## Flavobacterium johnsoniae rpsD (Small ribosomal subunit protein uS4)

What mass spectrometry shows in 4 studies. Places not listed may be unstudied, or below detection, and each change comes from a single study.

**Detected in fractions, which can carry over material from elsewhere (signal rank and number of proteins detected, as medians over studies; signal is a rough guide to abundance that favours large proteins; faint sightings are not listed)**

• cultured cells, 70S ribosomes	no. 6 of 81 (1 study)
• cultured cells, outer membrane	no. 42 of 1800 (1 study)
• cultured cells, membranes	no. 140 of 1700 (2 studies, 33 to 250)
• cultured cells, soluble fraction	no. 300 of 2400 (1 study)
• cultured cells, culture medium	no. 270 of 1200 (1 study)